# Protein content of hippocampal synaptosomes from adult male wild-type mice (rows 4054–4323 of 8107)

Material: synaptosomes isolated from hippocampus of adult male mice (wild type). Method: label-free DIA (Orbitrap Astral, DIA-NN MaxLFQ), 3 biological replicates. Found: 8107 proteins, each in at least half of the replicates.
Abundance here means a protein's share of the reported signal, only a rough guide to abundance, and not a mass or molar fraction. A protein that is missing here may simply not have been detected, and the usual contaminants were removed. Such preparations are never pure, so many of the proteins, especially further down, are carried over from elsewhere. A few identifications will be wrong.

4054. Sec11a, Signal peptidase complex catalytic subunit SEC11A [11 ppm]
4055. Keap1, Kelch-like ECH-associated protein 1 [11 ppm]
4056. Cdh8, Cadherin-8 [11 ppm]
4057. Ssr2, Translocon-associated protein subunit beta [11 ppm]
4058. Mipep, Mitochondrial intermediate peptidase [11 ppm]
4059. Prelid3a, PRELI domain containing protein 3A [11 ppm]
4060. Wdr59, GATOR2 complex protein WDR59 [11 ppm]
4061. Abca5, Cholesterol transporter ABCA5 [11 ppm]
4062. Nudt5, ADP-sugar pyrophosphatase [11 ppm]
4063. Mars2, Methionine--tRNA ligase, mitochondrial [11 ppm]
4064. Klhl26, Kelch-like protein 26 [11 ppm]
4065. Irf3, Interferon regulatory factor 3 [11 ppm]
4066. Ranbp6, Ran-binding protein 6 [11 ppm]
4067. Flrt1, Leucine-rich repeat transmembrane protein FLRT1 [11 ppm]
4068. Ptpru, Receptor-type tyrosine-protein phosphatase U [11 ppm]
4069. Hnrnpul1, Heterogeneous nuclear ribonucleoprotein U-like protein 1 [11 ppm]
4070. Rabgef1, Rab5 GDP/GTP exchange factor [11 ppm]
4071. Plppr5, Phospholipid phosphatase-related protein type 5 [11 ppm]
4072. Mta2, Metastasis-associated protein MTA2 [11 ppm]
4073. Tkfc, Triokinase/FMN cyclase [11 ppm]
4074. Fbl, rRNA 2'-O-methyltransferase fibrillarin [11 ppm]
4075. Sbf2, Myotubularin-related protein 13 [11 ppm]
4076. Yipf6, Protein YIPF6 [11 ppm]
4077. Manbal, Protein MANBAL [11 ppm]
4078. Tub, Tubby protein [11 ppm]
4079. Pnck, Calcium/calmodulin-dependent protein kinase type 1B [11 ppm]
4080. Fgf13, Fibroblast growth factor 13 [11 ppm]
4081. Lrrc20, Leucine-rich repeat-containing protein 20 [11 ppm]
4082. Cxadr, Coxsackievirus and adenovirus receptor homolog [11 ppm]
4083. Pik3c3, Phosphatidylinositol 3-kinase catalytic subunit type 3 [10 ppm]
4084. Fam120b, Constitutive coactivator of peroxisome proliferator-activated receptor gamma [10 ppm]
4085. Mtap, S-methyl-5'-thioadenosine phosphorylase [10 ppm]
4086. Wnk1, Serine/threonine-protein kinase WNK1 [10 ppm]
4087. Ddx17, Probable ATP-dependent RNA helicase DDX17 [10 ppm]
4088. Memo1, Protein MEMO1 [10 ppm]
4089. Slitrk1, SLIT and NTRK-like protein 1 [10 ppm]
4090. Chn1, N-chimaerin [10 ppm]
4091. H13 [10 ppm]
4092. Nufip2, FMR1-interacting protein NUFIP2 [10 ppm]
4093. Itpr3, Inositol 1,4,5-trisphosphate-gated calcium channel ITPR3 [10 ppm]
4094. Slc12a9, Solute carrier family 12 member 9 [10 ppm]
4095. Gosr1, Golgi SNAP receptor complex member 1 [10 ppm]
4096. H2bc26/H2bu2, Histone H2B type 3-B [10 ppm]
4097. Bola2, BolA-like protein 2 [10 ppm]
4098. Ldb1, LIM domain-binding protein 1 [10 ppm]
4099. Slc29a2, Equilibrative nucleoside transporter 2 [10 ppm]
4100. Hspa14, Heat shock 70 kDa protein 14 [10 ppm]
4101. Papss1, Bifunctional 3'-phosphoadenosine 5'-phosphosulfate synthase 1 [10 ppm]
4102. Tbcc, Tubulin-specific chaperone C [10 ppm]
4103. Slc38a1, Sodium-coupled neutral amino acid symporter 1 [10 ppm]
4104. Rfk, Riboflavin kinase [10 ppm]
4105. Ano8, Anoctamin-8 [10 ppm]
4106. Akt2, RAC-beta serine/threonine-protein kinase [10 ppm]
4107. Ankrd34a [10 ppm]
4108. Acy1, Aminoacylase-1 [10 ppm]
4109. Ephb6, Ephrin type-B receptor 6 [10 ppm]
4110. Mlst8, Target of rapamycin complex subunit LST8 [10 ppm]
4111. Emc4, ER membrane protein complex subunit 4 [10 ppm]
4112. Nudcd2, NudC domain-containing protein 2 [10 ppm]
4113. Fsd1l, FSD1-like protein [10 ppm]
4114. Rims2, Regulating synaptic membrane exocytosis protein 2 [10 ppm]
4115. Sh2b1, SH2B adapter protein 1 [10 ppm]
4116. Ctsf, Cathepsin F [10 ppm]
4117. Shfl, Shiftless antiviral inhibitor of ribosomal frameshifting protein homolog [10 ppm]
4118. Dock11, Dedicator of cytokinesis protein 11 [10 ppm]
4119. Arid1b, AT-rich interactive domain-containing protein 1B [10 ppm]
4120. Rtkn, Rhotekin [10 ppm]
4121. Fam163b, Protein FAM163B [10 ppm]
4122. Srp68, Signal recognition particle subunit SRP68 [10 ppm]
4123. Rnf170, E3 ubiquitin-protein ligase RNF170 [10 ppm]
4124. Osbp2, Oxysterol-binding protein 2 [10 ppm]
4125. Ccar2, Cell cycle and apoptosis regulator protein 2 [10 ppm]
4126. Dpp8, Dipeptidyl peptidase 8 [10 ppm]
4127. Mindy1, Ubiquitin carboxyl-terminal hydrolase MINDY-1 [10 ppm]
4128. Retreg3, Reticulophagy regulator 3 [10 ppm]
4129. Tmem9, Proton-transporting V-type ATPase complex assembly regulator TMEM9 [10 ppm]
4130. G6pc3, Glucose-6-phosphatase 3 [10 ppm]
4131. Zc3h6, Zinc finger CCCH domain-containing protein 6 [10 ppm, found in 2 of 3]
4132. Shc3, SHC-transforming protein 3 [10 ppm]
4133. Nt5c3b, 7-methylguanosine phosphate-specific 5'-nucleotidase [10 ppm]
4134. Mto1, 5-taurinomethyluridine-[tRNA] synthase subunit MTO1, mitochondrial [10 ppm]
4135. Sltm, SAFB-like transcription modulator [10 ppm]
4136. Mvb12b, Multivesicular body subunit 12B [10 ppm]
4137. Serac1, Protein SERAC1 [10 ppm]
4138. H3-3a/H3-5, Histone H3.3 [10 ppm]
4139. Napepld, N-acyl-phosphatidylethanolamine-hydrolyzing phospholipase D [10 ppm]
4140. Pnpla6, Patatin-like phospholipase domain-containing protein 6 [10 ppm]
4141. Vps26c, Vacuolar protein sorting-associated protein 26C [10 ppm]
4142. Pfkfb2, 6-phosphofructo-2-kinase/fructose-2,6-bisphosphatase 2 [10 ppm]
4143. Eif2b4, Translation initiation factor eIF2B subunit delta [10 ppm]
4144. Penk, Proenkephalin-A [10 ppm]
4145. Akap12, A-kinase anchor protein 12 [10 ppm]
4146. Ncoa7, Nuclear receptor coactivator 7 [10 ppm]
4147. Katnal1, Katanin p60 ATPase-containing subunit A-like 1 [10 ppm]
4148. Slc16a7, Monocarboxylate transporter 2 [10 ppm]
4149. Sqstm1, Sequestosome-1 [10 ppm]
4150. Stx17, Syntaxin-17 [10 ppm]
4151. Usp30, Ubiquitin carboxyl-terminal hydrolase 30 [10 ppm]
4152. Mapk9, Mitogen-activated protein kinase 9 [10 ppm]
4153. Ccdc85a, Coiled-coil domain-containing protein 85A [10 ppm]
4154. Mrtfa, Myocardin-related transcription factor A [10 ppm]
4155. Mtrfr, Mitochondrial translation release factor in rescue [10 ppm]
4156. Sema4a, Semaphorin-4A [10 ppm]
4157. Zc3h15, Zinc finger CCCH domain-containing protein 15 [10 ppm]
4158. Slit1, Slit homolog 1 protein [10 ppm]
4159. Ikbkb, Inhibitor of nuclear factor kappa-B kinase subunit beta [10 ppm]
4160. Pars2, Probable proline--tRNA ligase, mitochondrial [9.9 ppm]
4161. Mrpl40, Large ribosomal subunit protein mL40 [9.9 ppm]
4162. Banf1, Barrier-to-autointegration factor [9.9 ppm]
4163. Klhl5 [9.9 ppm]
4164. Usp32, Ubiquitin carboxyl-terminal hydrolase 32 [9.9 ppm]
4165. Pak5, Serine/threonine-protein kinase PAK 5 [9.9 ppm]
4166. Lmo7 [9.9 ppm]
4167. Rufy1, RUN and FYVE domain-containing protein 1 [9.9 ppm]
4168. Cab39l, Calcium-binding protein 39-like [9.9 ppm]
4169. Serpina3k, Serine protease inhibitor A3K [9.9 ppm]
4170. Tbc1d8b, TBC1 domain family member 8B [9.9 ppm]
4171. Tmem132a, Transmembrane protein 132A [9.9 ppm]
4172. Tra2b, Transformer-2 protein homolog beta [9.9 ppm]
4173. Gpr68, G-protein coupled receptor 68 [9.9 ppm]
4174. Atp8a2, Phospholipid-transporting ATPase IB [9.8 ppm]
4175. Kdelr1, ER lumen protein-retaining receptor 1 [9.8 ppm]
4176. Birc2, Baculoviral IAP repeat-containing protein 2 [9.8 ppm]
4177. Man2a1, Alpha-mannosidase 2 [9.8 ppm]
4178. Pfdn1, Prefoldin subunit 1 [9.8 ppm]
4179. Rabep2, Rab GTPase-binding effector protein 2 [9.8 ppm]
4180. Cables2, CDK5 and ABL1 enzyme substrate 2 [9.8 ppm]
4181. RtcA, RNA 3'-terminal phosphate cyclase [9.8 ppm]
4182. Apod, Apolipoprotein D [9.8 ppm]
4183. Mrpl53, Large ribosomal subunit protein mL53 [9.8 ppm]
4184. Eif4a3, Eukaryotic initiation factor 4A-III [9.8 ppm]
4185. Mrpl48, Large ribosomal subunit protein mL48 [9.8 ppm]
4186. Dazap1, DAZ-associated protein 1 [9.8 ppm]
4187. Rbl2, Retinoblastoma-like protein 2 [9.8 ppm]
4188. Mrpl47, Large ribosomal subunit protein uL29m [9.8 ppm]
4189. Abcb9, ABC-type oligopeptide transporter ABCB9 [9.8 ppm]
4190. Xrcc5, X-ray repair cross-complementing protein 5 [9.8 ppm]
4191. Guf1, Translation factor Guf1, mitochondrial [9.8 ppm]
4192. Pcdhga2 [9.8 ppm]
4193. Ptpn3, Tyrosine-protein phosphatase non-receptor type 3 [9.8 ppm]
4194. Wdr20, WD repeat-containing protein 20 [9.8 ppm]
4195. Fkbp15, FK506-binding protein 15 [9.8 ppm]
4196. Commd2, COMM domain-containing protein 2 [9.7 ppm]
4197. Naa50, N-alpha-acetyltransferase 50 [9.7 ppm]
4198. Spock2, Testican-2 [9.7 ppm]
4199. Foxred1, FAD-dependent oxidoreductase domain-containing protein 1 [9.7 ppm]
4200. Lhfpl2, LHFPL tetraspan subfamily member 2 protein [9.7 ppm]
4201. Stxbp2, Syntaxin-binding protein 2 [9.7 ppm]
4202. Lrfn5, Leucine-rich repeat and fibronectin type-III domain-containing protein 5 [9.7 ppm]
4203. Akt1s1, Proline-rich AKT1 substrate 1 [9.7 ppm]
4204. Naprt, Nicotinate phosphoribosyltransferase [9.7 ppm]
4205. Dis3l2, DIS3-like exonuclease 2 [9.7 ppm]
4206. Snrpd1, Small nuclear ribonucleoprotein Sm D1 [9.7 ppm]
4207. Arfgap2, ADP-ribosylation factor GTPase-activating protein 2 [9.7 ppm]
4208. Eml1, Echinoderm microtubule-associated protein-like 1 [9.7 ppm]
4209. Fcsk, L-fucose kinase [9.7 ppm]
4210. Snrk, SNF-related serine/threonine-protein kinase [9.7 ppm]
4211. Ppp1r3f, Protein phosphatase 1 regulatory subunit 3F [9.6 ppm]
4212. Hdac4, Histone deacetylase 4 [9.6 ppm]
4213. Tmem240, Transmembrane protein 240 [9.6 ppm]
4214. Scfd2, Sec1 family domain-containing protein 2 [9.6 ppm]
4215. Fam168a, Protein FAM168A [9.6 ppm]
4216. Slc25a32, Solute carrier family 25 member 32 [9.6 ppm]
4217. Gab1, GRB2-associated-binding protein 1 [9.6 ppm]
4218. Lrrfip1, Leucine-rich repeat flightless-interacting protein 1 [9.6 ppm]
4219. Faxc, Failed axon connections homolog [9.6 ppm]
4220. Cspg4, Chondroitin sulfate proteoglycan 4 [9.6 ppm]
4221. Trpc4, Short transient receptor potential channel 4 [9.6 ppm]
4222. Thrap3, Thyroid hormone receptor-associated protein 3 [9.6 ppm]
4223. Xkr6, XK-related protein 6 [9.6 ppm]
4224. Htra1, Serine protease HTRA1 [9.6 ppm]
4225. Kcnt2, Potassium channel subfamily T member 2 [9.5 ppm]
4226. Gpr162, Probable G-protein coupled receptor 162 [9.5 ppm]
4227. Ptpn12, Tyrosine-protein phosphatase non-receptor type 12 [9.5 ppm]
4228. Fndc3a, Fibronectin type-III domain-containing protein 3A [9.5 ppm]
4229. Ppfia4 [9.5 ppm]
4230. Nat14, Probable N-acetyltransferase 14 [9.5 ppm]
4231. Jam2, Junctional adhesion molecule B [9.5 ppm]
4232. Tmem63b, Mechanosensitive cation channel TMEM63B [9.5 ppm]
4233. Wars2, Tryptophan--tRNA ligase, mitochondrial [9.5 ppm]
4234. Cmtr1, Cap-specific mRNA (nucleoside-2'-O-)-methyltransferase 1 [9.5 ppm]
4235. Hax1, HCLS1-associated protein X-1 [9.5 ppm]
4236. Itpkc, Inositol-trisphosphate 3-kinase C [9.5 ppm]
4237. Rilpl1, RILP-like protein 1 [9.5 ppm]
4238. Arhgap12, Rho GTPase-activating protein 12 [9.4 ppm]
4239. Cdc34, Ubiquitin-conjugating enzyme E2 R1 [9.4 ppm]
4240. Dis3, Exosome complex exonuclease RRP44 [9.4 ppm]
4241. Macroh2a1, Core histone macro-H2A.1 [9.4 ppm]
4242. Dcn, Decorin [9.4 ppm]
4243. Tmem167a, Protein kish-A [9.4 ppm]
4244. Rnf40, E3 ubiquitin-protein ligase BRE1B [9.4 ppm]
4245. Gamt, Guanidinoacetate N-methyltransferase [9.4 ppm]
4246. Micall1, MICAL-like protein 1 [9.4 ppm]
4247. Trpc6, Short transient receptor potential channel 6 [9.4 ppm]
4248. Rab3ip, Rab-3A-interacting protein [9.4 ppm]
4249. Cnnm3, Metal transporter CNNM3 [9.4 ppm]
4250. Golm2, Protein GOLM2 [9.4 ppm]
4251. Iqgap1, Ras GTPase-activating-like protein IQGAP1 [9.4 ppm]
4252. Sigmar1, Sigma non-opioid intracellular receptor 1 [9.4 ppm]
4253. Trim46, Tripartite motif-containing protein 46 [9.4 ppm]
4254. Rcc2, Protein RCC2 [9.4 ppm]
4255. Rb1cc1, RB1-inducible coiled-coil protein 1 [9.4 ppm]
4256. Cp, Ceruloplasmin [9.3 ppm]
4257. Prrc2a, Protein PRRC2A [9.3 ppm]
4258. Vsir, V-type immunoglobulin domain-containing suppressor of T-cell activation [9.3 ppm]
4259. Haghl, Hydroxyacylglutathione hydrolase-like protein [9.3 ppm]
4260. Atxn2, Ataxin-2 [9.3 ppm]
4261. Psmg1, Proteasome assembly chaperone 1 [9.3 ppm]
4262. Dars2, Aspartate--tRNA ligase, mitochondrial [9.3 ppm]
4263. Mtg1, Mitochondrial ribosome-associated GTPase 1 [9.3 ppm]
4264. Zfyve19, Abscission/NoCut checkpoint regulator [9.3 ppm]
4265. Hace1, E3 ubiquitin-protein ligase HACE1 [9.3 ppm]
4266. Srp14, Signal recognition particle 14 kDa protein [9.3 ppm]
4267. Pigu, GPI-anchor transamidase component PIGU [9.3 ppm]
4268. Thsd7a, Thrombospondin type-1 domain-containing protein 7A [9.3 ppm]
4269. Ap1s2, AP-1 complex subunit sigma-2 [9.3 ppm]
4270. Nf2, Merlin [9.3 ppm]
4271. Noa1, Nitric oxide-associated protein 1 [9.3 ppm]
4272. Iqcb1, IQ calmodulin-binding motif-containing protein 1 [9.3 ppm]
4273. Ireb2, Iron-responsive element-binding protein 2 [9.3 ppm]
4274. Myo9a, Unconventional myosin-IXa [9.3 ppm]
4275. Xrn1, 5'-3' exoribonuclease 1 [9.2 ppm]
4276. Rbfox1, RNA binding protein fox-1 homolog 1 [9.2 ppm]
4277. Arhgef25, Rho guanine nucleotide exchange factor 25 [9.2 ppm]
4278. Dhdh, Trans-1,2-dihydrobenzene-1,2-diol dehydrogenase [9.2 ppm]
4279. Get1, Guided entry of tail-anchored proteins factor 1 [9.2 ppm]
4280. Cuedc2, CUE domain-containing protein 2 [9.2 ppm]
4281. Saraf, Store-operated calcium entry-associated regulatory factor [9.2 ppm]
4282. Rps6ka5, Ribosomal protein S6 kinase alpha-5 [9.2 ppm]
4283. Cenpv, Centromere protein V [9.2 ppm]
4284. Stx2, Syntaxin-2 [9.2 ppm]
4285. Tmem119, Transmembrane protein 119 [9.2 ppm]
4286. Timm21, Mitochondrial import inner membrane translocase subunit Tim21 [9.2 ppm]
4287. Plscr3, Phospholipid scramblase 3 [9.2 ppm]
4288. Fubp1, Far upstream element-binding protein 1 [9.2 ppm]
4289. Ctps2, CTP synthase 2 [9.1 ppm]
4290. Alg11, GDP-Man:Man(3)GlcNAc(2)-PP-Dol alpha-1,2-mannosyltransferase [9.1 ppm]
4291. Epb41, Protein 4.1 [9.1 ppm]
4292. Chst2, Carbohydrate sulfotransferase 2 [9.1 ppm]
4293. Ica1, Islet cell autoantigen 1 [9.1 ppm]
4294. Ppil1, Peptidyl-prolyl cis-trans isomerase-like 1 [9.1 ppm]
4295. Aox1, Aldehyde oxidase 1 [9.1 ppm]
4296. Clcn2, Chloride channel protein 2 [9.1 ppm]
4297. Kpna1, Importin subunit alpha-5 [9.1 ppm]
4298. Hid1, Protein HID1 [9.1 ppm]
4299. Igkc, Immunoglobulin kappa constant [9.1 ppm]
4300. Csnk1e, Casein kinase I isoform epsilon [9.1 ppm]
4301. Kyat1, Kynurenine--oxoglutarate transaminase 1 [9.1 ppm]
4302. Tomm6, Mitochondrial import receptor subunit TOM6 homolog [9.1 ppm]
4303. Lias, Lipoyl synthase, mitochondrial [9.1 ppm]
4304. Mrps11, Small ribosomal subunit protein uS11m [9 ppm]
4305. Jakmip3, Janus kinase and microtubule-interacting protein 3 [9 ppm]
4306. Cert1, Ceramide transfer protein [9 ppm]
4307. Smg8, Nonsense-mediated mRNA decay factor SMG8 [9 ppm]
4308. Ctbs, Di-N-acetylchitobiase [9 ppm]
4309. Tmem19, Transmembrane protein 19 [9 ppm]
4310. Ppp4r4, Serine/threonine-protein phosphatase 4 regulatory subunit 4 [9 ppm]
4311. Cutc, Copper homeostasis protein cutC homolog [9 ppm]
4312. Sh3bp1, SH3 domain-binding protein 1 [9 ppm]
4313. Jph4, Junctophilin-4 [9 ppm]
4314. Naa35, N-alpha-acetyltransferase 35, NatC auxiliary subunit [9 ppm]
4315. Asb6, Ankyrin repeat and SOCS box protein 6 [8.9 ppm]
4316. Hspbp1, Hsp70-binding protein 1 [8.9 ppm]
4317. Cx3cl1, Fractalkine [8.9 ppm]
4318. Ccdc28a [8.9 ppm]
4319. Gpt2, Alanine aminotransferase 2 [8.9 ppm]
4320. Slitrk3, SLIT and NTRK-like protein 3 [8.9 ppm]
4321. Tmem87a, Transmembrane protein 87A [8.9 ppm]
4322. Zyx, Zyxin [8.9 ppm]
4323. Snx32, Sorting nexin-32 [8.9 ppm]